Title: Arabidopsis thaliana GBSS1 (Granule-bound starch synthase 1, chloroplastic/amyloplastic)

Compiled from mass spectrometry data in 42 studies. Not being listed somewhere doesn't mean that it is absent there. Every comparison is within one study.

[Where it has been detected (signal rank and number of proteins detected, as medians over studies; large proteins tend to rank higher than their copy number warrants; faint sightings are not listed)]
- phyllosphere (Methylobacterium extorquens with Arabidopsis thaliana) — rank 240 of 2200 (1 study)
- whole plant — rank 800 of 4600 (3 studies, 540 to 3600)
- leaf — rank 680 of 2700 (10 studies, middle half 380 to 1200)
- rosette — rank 1000 of 4600 (2 studies, 770 to 1300)
- shoot — rank 1100 of 4400 (5 studies, 530 to 2800)
- seedling — rank 1300 of 4100 (8 studies, middle half 1000 to 2300)
- mature pollen — rank 1700 of 3700 (1 study)
- cell suspension culture — rank 3000 of 4800 (1 study)

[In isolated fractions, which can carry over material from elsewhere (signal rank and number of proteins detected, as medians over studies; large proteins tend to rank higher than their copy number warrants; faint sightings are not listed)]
- leaf, cell wall — rank 1 of 2300 (1 study)
- leaf, chloroplasts — rank 72 of 1400 (1 study)
- leaf, thylakoid membranes — rank 120 of 1100 (3 studies, 100 to 440)
- chloroplasts — rank 480 of 3700 (1 study)
- shoot, thylakoids — rank 500 of 2600 (1 study)

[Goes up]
- 8 h high light vs normal light, in leaves of 5-week-old Arabidopsis thaliana Col-0 plants: 1.9-fold (n=4)
- clpc1 mutant vs wild type, in seedlings of Arabidopsis thaliana Col-0: 1.8-fold (n=3)
- 48 h white light vs 0 h (etiolated), in whole seedlings of Arabidopsis thaliana Col-0 grown 3 days in the dark: 7.3-fold (n=3)
- 72 h white light vs 0 h (etiolated), in whole seedlings of Arabidopsis thaliana Col-0 grown 3 days in the dark: 18-fold (n=3)
- 96 h white light vs 0 h (etiolated), in whole seedlings of Arabidopsis thaliana Col-0 grown 3 days in the dark: 33-fold (n=3)
- 150 mM NaCl for 2 days vs untreated, in Col-0, in seedlings of Arabidopsis thaliana Col-0: 13-fold (n=3)
- lon1-1 mutant vs wild type Col-0, in 8-day-old dark-grown seedlings of Arabidopsis thaliana: 1.9-fold (n=3)
- light-grown vs dark-grown, in Arabidopsis thaliana cell suspension cultures: 2.2-fold (n=4)
- nitrogen starvation vs control with nitrogen, in Arabidopsis thaliana Col-0 plants: 2.3-fold (n=4)

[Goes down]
- amiNAA10 knockdown vs wild type, in leaves of Arabidopsis thaliana: 2.6-fold (n=3)
- pNHP1 line vs wild type, in leaves of 28-day-old Arabidopsis thaliana plants: 3.1-fold (n=3)
- pNHP2 line vs wild type, in leaves of 28-day-old Arabidopsis thaliana plants: 3.2-fold (n=3)
- lhy cca1 mutant vs wild type, both at 60 min twilight, in rosettes of Arabidopsis thaliana Col-0 plants grown in 12 h light/12 h dark: 1.6-fold (n=4)
- cycloheximide (24 h) vs no cycloheximide (24 h), wild type, in 15-day-old Arabidopsis thaliana Col-0 seedlings grown on MS agar with 1% sucrose: 2.3-fold (n=5)
- lincomycin vs untreated, in Col-0, in 6-day-old Arabidopsis thaliana Col-0 seedlings: 11-fold (n=3)
- lincomycin vs untreated, in gun1-102 mutant, in 6-day-old Arabidopsis thaliana gun1-102 mutant seedlings: 7.4-fold (n=3)
- var1-1 mutant vs wild type, under cold stress at 12 °C, in whole Arabidopsis thaliana plants: quantified only in WT cold (n=3)
- 48 h phosphate resupply vs continued phosphate starvation, in shoots of Arabidopsis thaliana seedlings: 2.2-fold (n=4)

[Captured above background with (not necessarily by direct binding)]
- SWI3D-YFP pull-down vs YFP-only control, in anti-GFP pull-downs from three-week-old Arabidopsis thaliana plants: 5.9-fold (n=3)